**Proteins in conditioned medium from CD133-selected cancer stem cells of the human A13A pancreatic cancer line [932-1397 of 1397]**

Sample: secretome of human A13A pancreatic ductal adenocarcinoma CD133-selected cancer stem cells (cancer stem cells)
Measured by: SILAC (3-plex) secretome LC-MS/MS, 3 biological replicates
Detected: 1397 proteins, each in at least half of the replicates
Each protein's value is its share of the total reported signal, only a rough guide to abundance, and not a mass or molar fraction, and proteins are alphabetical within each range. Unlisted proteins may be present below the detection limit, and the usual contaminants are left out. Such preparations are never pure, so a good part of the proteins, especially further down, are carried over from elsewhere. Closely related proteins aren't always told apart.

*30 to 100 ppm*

ACOT7
ADAM10
ADGRG1
AIFM1
AKR7A3
ALCAM
ALDH18A1
ANXA11
ARL8B/ARL8A
ASNS
ATP5F1D
BANF1
BCHE
BUB3
CALM3/CALM2/CALM1
CAMK2D
CAPN2
CARHSP1
CCDC12
CCDC6
CHORDC1
CKAP5
CNBP
CPNE3
CPSF6
CPSF7
CRYZ
CSNK2A1/CSNK2A3
CTTN
CYRIB
DCTN1
DDX19A/DDX19B
DDX42
DIAPH1
DNAJA1
DNASE2
DNM1L
DTYMK
DYNC1LI2
EEF1E1
EFTUD2
EIF2S1
EIF3E
EIF3H
EIF3K
ELOC
EPB41
FLII
FSCN1
G3BP2
GBE1
GMPS
GNAI1
GORASP2
GPD2
GSS
HINT1
HK2
HM13
HNRNPUL2
HSD17B12
HSD17B4
IGFBP3
IMPA1
INPP1
JAG1
KIAA1217
KIF1A
KIF23
KLC1
KPNA1/KPNA6/KPNA5
KPNA2
KRAS
LYPLA2
MAN1A1
MAN1B1
MAP2K1
MAP7
MAPK1
MCM2
MPST
MTHFD2
MX1
MYEF2
NAMPT
NID1
NUDT1
PAFAH1B1
PAFAH1B2
PAIP1
PCBD1
PDCD6
PFKL
PGP
PHB1
PHB2
PICALM
PLEC
PLOD2
PMM2
PPID
PPIF
PPP5C
PQBP1
PRMT5
PRPS1/PRPS1L1/PRPS2
PSIP1
PSMD5
PSMD6
PSMF1
PSPH
RAB1B
RAB8A
RAC1/RAC2/RAC3
RAD23B
REXO2
RPA1
RPA2
RPL30
RPLP2
RPRD1B
RTRAF
SAFB2
SAP18
SCARB2
SDF2L1
SDHA
SEPTIN9
SF3B6
SLC25A6
SNRPA1
SPR
SRRM1
SSR4
ST6GAL1
STX1A
TAF15
TBL1XR1
TCEA1
TECR
TGFB3
THOC5
THOP1
TIMM44
TJP1
TMED10
TMOD3
TNFRSF11B
TNPO1
TTLL12
UBE2M
VAPB
VDAC1
VPS29
WBP11
WDR77
XPNPEP1
ZC3H15
ZC3HAV1
ZRANB2

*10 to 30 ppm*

ABCE1
ACADM
ACTR1B
ADAR
ADH5
ADK
ADPRS
ADSL
AGPS
AGRN
AKAP12
ALDH7A1
ALDH9A1
ANG
AP1B1
AP1G1
AP1M1
AP2A1
AP2M1
APMAP
APRT
ATAD3A
ATP1B1
ATP1B3
ATP5F1C
B4GALT5
BCAT1
BYSL
CAPNS1
CARS1
CCAR1
CD2AP
CDV3
CLIC4
CLINT1
CLK3
CNPY2
COLGALT1
COPS4
COPS6
CRMP1
CSNK1A1
CUTA
DAZAP1
DCTD
DDRGK1
DENR
DHCR7
DHRS7
DLD
DLL1
DNM2
DNMT1
DRAP1
DSG2
ECH1
EIF2AK2
FKBP2
FKBP7
FLRT3
FNTA
FUCA1
GALNT3
GGCT
GLOD4
GMFB
GNAO1
GNG12
GNPNAT1
GNPTG
GOLPH3/GOLPH3L
GPX4
GRB2
H1-10
HDAC2
HEXIM1
HIBCH
HMG20A
HMOX2
HPCAL1/HPCA/NCALD
HPRT1
HSPA13
HSPA2
IARS2
IFIT1
IFIT3
IRF2BP2
ISOC1
KIF5B
LAMC1
LARP1
LCK
LRRC47
LUC7L3
LYN
MACF1
MARCKSL1
MATN2
MBD3
MCM4
MCM7
METAP2
MGST3
MOGS
MRE11
MYBBP1A
MYG1
MYLK
NAA15
NEDD8
NIF3L1
NLN
NMT1
NT5DC1
NUDCD1
NUFIP2
NUMA1
OCIAD2
OXSR1
P4HA1
PAFAH1B3
PCSK2
PGM3
PHPT1
PPA2
PPME1
PPP1R7
PPP2R2A
PPP4R3A
PREP
PRKACB/PRKACA
PRKRA
PROM1
PRP4K
PRXL2A
PSMG1
PSPC1
PTGFRN
PTPN11
QNG1
RAB35
RAB3D
RACGAP1
RALY
RCN2
REEP5
RPL37A
RPS6KA3/RPS6KA2/RPS6KA1
RTN3
S100A16
SBDS
SCPEP1
SCRIB
SEC24C
SERPINB9
SERPINE2
SGTA
SH3GL1/SH3GL2
SH3GLB1
SHTN1
SLC29A1
SMARCA5
SMC1A
SMPD3
SMS
SNW1
SRP68
SRP72
SRPK2
SRRM2
SRSF4
SSBP1
SSR1
STARD10
STK24
STXBP1
SUPT6H
TFAM
THOC2
TIA1
TIPRL
TM9SF2
TMED2
TMEM33
TMX1
TOMM70
TPR
TRIM25
TWF2
TXNL1
U2SURP
UBA6
UBAP2L
UROD
USP39
USP7
VBP1
VPS4B/VPS4A
VRK1
WTAP
XPO7
YTHDF1/YTHDF3/YTHDF2

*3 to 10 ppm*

ACAT1
ACSL4
AKAP8
ANTXR2
AP3B1
ARG1
ARHGEF1
ARHGEF2
ARSA
ATG9A
ATP6AP1
ATXN10
B4GAT1
BUD31
CALCA
CAPN1
CLSTN3
CNOT1
COPS3
COPZ1
COTL1
CPNE1
CRK
CYFIP1
DBNL
DDAH1
DDX18
DHX38
DNAJC17
DRG2
ECPAS
EML2
EPS8
FTO
GALNS
GCDH
GNL3
GOLIM4
GPS1
HEBP2
IGSF10
INTS3
IPO4
ISG20
IST1
ITM2B
KCTD12
KPNA3
LANCL1
LNPEP
LPCAT1
LTBP1
LYAR
MACC1
MRI1
MSH2
NAPA
NCAPD2
NCKAP1
NCOA5
NDUFS1
NHERF1
NUP205
NUP62
OGDH
P4HA2
PBXIP1
PCK2
PGM2
PIP4K2C
PIR
PKP3
PLSCR1
PRPF38B
PUS1
RANBP3
RRM1
SEC61A1
SERINC1
SMC3
SMC4
SRP54
STAU1
STXBP2
TIMM50
TMED9
TNPO2
TOM1L2
TWF1
UBR4
UCHL3
UNC45A
UTP3
ZYX

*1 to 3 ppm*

ATP6V1H
CEP170
DNAJC13
GTF2F1
KIF13B
PPP6R3
PRPF31
SLC44A1
UAP1
ZMPSTE24